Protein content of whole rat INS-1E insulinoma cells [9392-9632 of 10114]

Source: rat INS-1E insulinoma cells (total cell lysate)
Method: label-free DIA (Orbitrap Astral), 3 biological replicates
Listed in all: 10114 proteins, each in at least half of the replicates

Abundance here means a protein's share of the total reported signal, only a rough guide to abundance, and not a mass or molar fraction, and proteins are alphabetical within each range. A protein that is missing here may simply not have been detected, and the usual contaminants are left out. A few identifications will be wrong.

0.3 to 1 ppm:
gene,accession,protein_name
Acvr1b,P80202,Activin receptor type-1B
Adgrb1,A0A8I5Y6L4,Adhesion G protein-coupled receptor B1
Aff3,F1M681,ALF transcription elongation factor 3
Armcx5,D4A548,"Armadillo repeat containing, X-linked 5"
Arsg,Q32KJ9,Arylsulfatase G
Arsl,Q32KK0,Steryl-sulfatase
Casp8,Q9JHX4,Caspase-8
Ccdc61,A0JPP8,Centrosomal protein CCDC61
Ccdc66,A0ABK0LS77,Coiled-coil domain containing 66
Cdc7,D4A8S5,Cell division cycle 7-related protein kinase
Cenatac,A0ABK0LI57,Centrosomal AT-AC splicing factor
Cenpa,A6HAC7,Histone H3-like centromeric protein A
Cfap97,Q66H34,Cilia- and flagella-associated protein 97
Chpt1,Q66H21,Cholinephosphotransferase 1
Cinp,A0ABK0LBJ6,Cyclin-dependent kinase 2-interacting protein
Cul5,A0A0H2UHG3,Cullin-5
Cyp2d4,Q64680,Cytochrome P450 2D4
Dffb,A0A8I6AS11,DNA fragmentation factor subunit beta
Dlc1,Q63744,Rho GTPase-activating protein 7
Dmac2l,Q5XIM4,"ATP synthase subunit s, mitochondrial"
Edn1,P22388,Endothelin-1
Eme1,D3ZCS5,Structure-specific endonuclease subunit EME1
Etnk2,D3ZRW8,Ethanolamine kinase 2
Fam149b1,Q5PQL8,Primary cilium assembly protein FAM149B1
Fam222a,D3ZY38,"Family with sequence similarity 222, member A"
Fance,F1M286,FA complementation group E
Gng7,P43425,Guanine nucleotide-binding protein G(I)/G(S)/G(O) subunit gamma-7
Gpatch3,D4A385,G patch domain containing 3
Gria4,A0A8I5ZUN6,Glutamate receptor
Hspb2,A0A8I6AGA0,Heat shock protein family B (small) member 2
Ip6k2,Q9R0U1,Inositol hexakisphosphate kinase 2
Ippk,Q5PXE9,Inositol-pentakisphosphate 2-kinase
Irak4,A0A8I6G1H3,Interleukin-1 receptor-associated kinase 4
Kcnd2,Q63881,A-type voltage-gated potassium channel KCND2
Kiaa0319,A0A8I5ZUN7,KIAA0319 homolog
LOC120094816,A0A8I6B1M0,Zinc finger protein 1007 like 1
LOC134481691,A0A8I6B1W2,Taurine upregulated gene 1
Lrrc24,F7ENR3,Leucine rich repeat containing 24
Map3k13,F7FMK8,Mitogen-activated protein kinase kinase kinase 13
Marchf8,A0A0U1RS36,RING-type E3 ubiquitin transferase
Med21,A0A8I5ZZK3,Mediator of RNA polymerase II transcription subunit 21
Mief2,D3ZS35,Mitochondrial dynamics protein MID49
Mis18bp1,D3ZKM9,Mis18-binding protein 1
N4bp2l1,A0A0G2K1B7,NEDD4 binding protein 2-like 1
Nap1l5,Q5PPG6,Nucleosome assembly protein 1-like 5
Ndfip2,A0A8I6G338,Nedd4 family interacting protein 2
Nedd9,A0A0G2JZL7,Enhancer of filamentation 1
Nfil3,Q6IMZ0,Nuclear factor interleukin-3-regulated protein
Nipa2,D3ZUV1,NIPA magnesium transporter 2
Nrm,A0ABK0L3S2,"Protein phosphatase 1, regulatory subunit 18"
Pgcka1,Q6AYA8,PDCD10 and GCKIII kinases-associated protein 1
Phospho1,A0A8I6A6B0,Phosphoethanolamine/phosphocholine phosphatase
Pim2,F1M419,non-specific serine/threonine protein kinase
Ppp1r35,A0A8I5ZNP1,"Protein phosphatase 1, regulatory subunit 35"
Prok2,Q8R413,Prokineticin-2
Pus3,A6JYL0,tRNA pseudouridine(38/39) synthase
Rad54l,A0A8I6AKM5,RAD54 like
Rnf13,Q66HG0,E3 ubiquitin-protein ligase RNF13
S100a13,A0ABK0L907,S100 calcium binding protein A13
Sall2,A0A0G2K6M7,Spalt-like transcription factor 2
Sec14l3,Q9Z1J8,SEC14-like protein 3
Sfxn5,Q8CFD0,Sideroflexin-5
Sh2b3,A6J1C7,SH2B adapter protein 3
Slc1a5,Q9Z1J7,Amino acid transporter
Spata6,Q99MU5,Spermatogenesis-associated protein 6
Spry3,B5DF90,Sprouty RTK signaling antagonist 3
Srebf1,P56720,Sterol regulatory element-binding protein 1
Sult4a1,P63047,Sulfotransferase 4A1
Syn3,O70441,Synapsin-3
Taf1b,D3ZYB7,TATA box-binding protein-associated factor RNA polymerase I subunit B
Taf4b,A0ABK0LVD3,TATA-box binding protein associated factor 4b
Tmem47,D3ZBB3,Transmembrane protein 47
Tmem50b,A6JLG6,Transmembrane protein 50B
Zbtb8a,B1WBU4,Zinc finger and BTB domain-containing protein 8A
Zdhhc12,Q6DGF5,Palmitoyltransferase ZDHHC12
Zfp316,D4A8C4,Zinc finger protein 316
Zfp329,A0ABK0M401,Zinc finger protein 329
Zfp395,D3ZPR2,Zinc finger protein 395
Zfp51l1,A0A8I6AEL4,Zinc finger protein 51 like 1
Zfp563,A0ABK0LSD1,Zinc finger protein 563
Zfp568,A0ABK0LY27,Zinc finger protein 568
Zfp788,D4ACK9,Zinc finger protein 788

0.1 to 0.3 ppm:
gene_name,protein_id,name
Abo2,Q8CFC4,Histo-blood group ABO system transferase 2
Adcy8,P40146,Adenylate cyclase type 8
Adgre5,A0A0G2JSI4,Adhesion G protein-coupled receptor E5
Afmid,M0RC77,Kynurenine formamidase
Akap5,A0ABK0M644,A-kinase anchoring protein 5
Arrdc4,A0A0G2K4V0,Arrestin domain containing 4
Asxl1,A0A8I6GKY0,ASXL transcriptional regulator 1
Atl1,Q6PST4,Atlastin-1
B4galnt3,F1M021,"Beta-1,4-N-acetylgalactosaminyltransferase"
Bdp1,A0ABK0KWZ5,"B double prime 1, subunit of RNA polymerase III transcription initiation factor IIIB"
Birc3,A0A0G2JTI9,RING-type E3 ubiquitin transferase
Bnip2,A0A8I6AVU1,BCL2 interacting protein 2
Bod1,Q6AYJ2,Biorientation of chromosomes in cell division protein 1
C11h3orf70,A0A8I6A3M1,Similar to human chromosome 3 open reading frame 70
C5h1orf159,A0A8I6G5R8,Similar to human chromosome 1 open reading frame 159
C5h1orf216,A0ABK0LHC1,Similar to human chromosome 1 open reading frame 216
C8h15orf39,A0ABK0LTP8,Similar to human chromosome 15 open reading frame 39
Cacng7,P62957,Voltage-dependent calcium channel gamma-7 subunit
Card6,A0A8I6GLM7,"Caspase recruitment domain family, member 6"
Ccdc138,D3ZGR6,Coiled-coil domain containing 138
Ccdc88c,A0A8I5ZTX2,Coiled-coil domain containing 88C
Cd320,Q5HZW5,CD320 antigen
Cdh6,F1LQP8,Cadherin-6
Cdk6,F1MA87,cyclin-dependent kinase
Cep295,A0A0G2K417,Centrosomal protein 295
Cep83,Q66H89,Centrosomal protein of 83 kDa
Chchd5,B0BMY5,Coiled-coil-helix-coiled-coil-helix domain containing 5
Chml,A0A8I6AAJ7,Rab proteins geranylgeranyltransferase component A
Chrdl1,Q76LD0,Chordin-like protein 1
Cmc2,D4A471,COX assembly mitochondrial protein
Cramp1,D3ZNU3,Cramped chromatin regulator homolog 1
Crebzf,A0A8I6G6F0,CREB/ATF bZIP transcription factor
Cry1,Q32Q86,Cryptochrome-1
Cuedc2,A1L131,CUE domain-containing protein 2
Dab1,A0A0G2K0W1,DAB adaptor protein 1
Dbp,P16443,D site-binding protein
Dcaf4,D4A7F7,DDB1- and CUL4-associated factor 4
Dennd2d,A6HUQ3,DENN domain containing 2D
Desi2,Q5XIT6,Deubiquitinase DESI2
Dgcr6,F7FP83,DiGeorge syndrome critical region gene 6
Dlx6,A0A8I6AMV7,Homeobox protein DLX-6
E2f5,Q62814,Transcription factor E2F5
E4f1,F1MAM9,Transcription factor E4F1
Eln,Q99372,Elastin
ENSRNOG00000066827,A0A8I6A2J6,Zinc finger protein 431-like
F3,P42533,Tissue factor
Fam174a,Q5FVQ7,Membrane protein FAM174A
Fam216a,Q5U1Y9,Protein FAM216A
Fancc,O35870,Fanconi anemia group C protein homolog
Fas,Q63199,Tumor necrosis factor receptor superfamily member 6
Foxo4,D4A433,Forkhead box O4
Foxp2,P0CF24,Forkhead box protein P2
Frs3,Q52RG8,Fibroblast growth factor receptor substrate 3
Fut4,Q62994,"Alpha-(1,3)-fucosyltransferase 4"
Fzd3,M0RCN5,Frizzled-3
Gabrd,P18506,Gamma-aminobutyric acid receptor subunit delta
Garnl3,A0A8I5ZUD1,GTPase activating Rap/RanGAP domain-like 3
Gen1,A0ABK0LR08,GEN1 Holliday junction 5' flap endonuclease
Gpr6,P51651,G-protein coupled receptor 6
Gskip,Q5PPI3,GSK3B-interacting protein
Gsta6,Q6AXY0,Glutathione S-transferase A6
Harbi1,B0BN95,Putative nuclease HARBI1
Hbp1,Q62661,HMG box-containing protein 1
Hjurp,D4A1W1,Holliday junction recognition protein
Il6r,A0ABK0LMW2,Interleukin 6 receptor
Inafm2,A0ABK0M0V1,InaF motif containing 2
Jpt1,Q6AXU6,Jupiter microtubule associated homolog 1
Kcnk12,Q9ERS1,Potassium channel subfamily K member 12
Kcnmb2,Q811Q0,Calcium-activated potassium channel subunit beta-2
Klhl29,A0ABK0LUV3,Kelch-like family member 29
Lynx1,D4A6F2,Ly-6/neurotoxin-like protein 1
Maff,A0A8I6AW56,MAF bZIP transcription factor F
Man1c1,A0A8I5ZVG8,"alpha-1,2-Mannosidase"
Marchf7,Q5XI50,E3 ubiquitin-protein ligase MARCHF7
Matk,P41243,Megakaryocyte-associated tyrosine-protein kinase
Mdm1,Q5PQN4,Nuclear protein MDM1
Mdm4,Q5XIN1,Protein Mdm4
Metap1d,G3V670,Methionine aminopeptidase
Mfsd4a,A0A0G2K6P5,Major facilitator superfamily domain-containing protein 4A
Mitf,O88368,Microphthalmia-associated transcription factor
Mknk2,Q5U2N4,MAP kinase-interacting serine/threonine-protein kinase 2
Mmadhc,Q6AYQ6,Cobalamin trafficking protein CblD
Mospd1,Q5RJS6,Motile sperm domain-containing protein 1
Msantd3,D4A3I3,Myb/SANT-like DNA-binding domain-containing protein 3
Nemp2,P0C8N6,Nuclear envelope integral membrane protein 2
Nicol1,A0ABK0L9J5,NELL2-interacting cell ontogeny regulator 1
Nmnat2,Q0HA29,Nicotinamide/nicotinic acid mononucleotide adenylyltransferase 2
Nsmf,A0A140TAI4,NMDA receptor synaptonuclear signaling and neuronal migration factor
Nus1,D3ZFM4,Dehydrodolichyl diphosphate synthase complex subunit NUS1
Pagr1,Q5M865,PAXIP1-associated glutamate-rich protein 1
Pard6a,Q6B4M5,Partitioning defective 6 homolog alpha
Phlda3,Q5PQT7,Pleckstrin homology-like domain family A member 3
Pi15,A0ABK0LWZ0,Peptidase inhibitor 15
Plxna2,D3ZWP6,Plexin-A2
Pnpla4,A0ABK0LBG9,Patatin like phospholipase domain containing 4
Poc1a,A0A8I5ZQ11,POC1 centriolar protein homolog A
Polr3gl,A0ABK0LKL7,RNA polymerase III subunit GL
Prelid3a,D3ZAN9,PRELI domain containing 3A
Prr7,P0C6T3,Proline-rich protein 7
R3hdm4,A0A8J8XLF6,R3H domain containing 4
Rbm38,D3ZGE9,RNA-binding protein 38
Rcn3,I6L9G5,Reticulocalbin-3
Relb,D4A8H1,"RELB proto-oncogene, NF-kB subunit"
Rgs16,Q4L0E9,Regulator of G-protein signaling 16
Rhobtb3,D3ZW90,Rho-related BTB domain-containing protein 3
Rimklb,A0A8I6A4B6,N-acetylaspartylglutamate synthase
Rmi2,A0A8I6A014,RecQ-mediated genome instability protein 2
Rnf19a,A0ABK0LLQ3,RBR-type E3 ubiquitin transferase
Rnft2,A0ABK0LKB5,"Ring finger protein, transmembrane 2"
RT1-DMa,M0RCN9,"RT1 class II, locus DMa"
Rtkn2,A0A8I5ZSI8,Rhotekin 2
Shisa7,A0A8I6ANL3,Shisa family member 7
Ska3,B2GUZ2,SKA complex subunit 3
Slc19a1,Q62866,Reduced folate transporter
Slc1a2,P31596,Excitatory amino acid transporter 2
Slc39a13,Q2M1K6,Zinc transporter ZIP13
Slc5a6,O70247,Sodium-dependent multivitamin transporter
Slc6a15,Q08469,Sodium-dependent neutral amino acid transporter B(0)AT2
Slc8a3,P70549,Sodium/calcium exchanger 3
Smad3,P84025,Mothers against decapentaplegic homolog 3
Spag1,Q5U2X2,Sperm-associated antigen 1
Spp2,Q62740,Secreted phosphoprotein 24
Spring1,D3ZTN6,SREBP regulating gene protein
Ssbp3,A0A8I5ZWL0,Single stranded DNA binding protein 3
Steap3,Q5RKL5,Metalloreductase STEAP3
Swt1,D3ZHR0,Transcriptional protein SWT1
Syndig1l,D4A4K5,Synapse differentiation inducing 1-like
Syt9,Q925C0,Synaptotagmin-9
Taf13,A0ABK0LZ52,Transcription initiation factor TFIID subunit 13
Tdp1,Q4G056,Tyrosyl-DNA phosphodiesterase 1
Tet1,F1LUQ3,Methylcytosine dioxygenase TET
Tigd3,D3ZS21,Tigger transposable element derived 3
Tmem141,D3ZK53,Transmembrane protein 141
Tmem59l,A0A0H2UHT4,Transmembrane protein 59-like
Trpv2,A0A0G2JSH6,"Transient receptor potential cation channel, subfamily V, member 2"
Tspan15,B0BN23,Tetraspanin
Uspl1,M0R4X8,Ubiquitin specific peptidase like 1
Vps37d,B2GV76,VPS37D subunit of ESCRT-I
Wbp1l,P0C1G7,WW domain binding protein 1-like
Xbp1,A0A140TAA7,X-box-binding protein 1
Xkr4,Q5GH59,XK-related protein 4
Ypel2,D4AAS2,Protein yippee-like
Zbed3,Q4V7E3,"Zinc finger, BED-type containing 3"
Zbtb40,D4A365,Zinc finger and BTB domain containing 40
Zbtb6,D3ZBL2,Zinc finger and BTB domain containing 6
Zdhhc4,Q5FVR1,Palmitoyltransferase ZDHHC4
Zfp1007l2,A0A8I5Y7I7,Zinc finger protein 1007 like 2
Zfp160,A0A0G2K0R0,Zinc finger protein 160
Zfp428,A0A0G2K1B1,Zinc finger protein 428
Zfp521,D3ZQM2,Zinc finger protein 521
Zfp623,D3ZBN5,Zinc finger protein 623
Zfp628,D3ZI74,Zinc finger protein 628
Zfp81,A0A8I5ZS44,Zinc finger protein 81
Zfp9,B2GV60,Zfp9 protein
Zfp90,Q4V8A8,Zinc finger protein 90
Zmat5,A0ABK0LEQ5,"Zinc finger, matrin type 5"
Znf354b,A0ABK0L7Y9,Zinc finger protein 454
Znf518a,Q499R0,Zinc finger protein 518A
Znf692,F6WEQ6,Zinc finger protein 692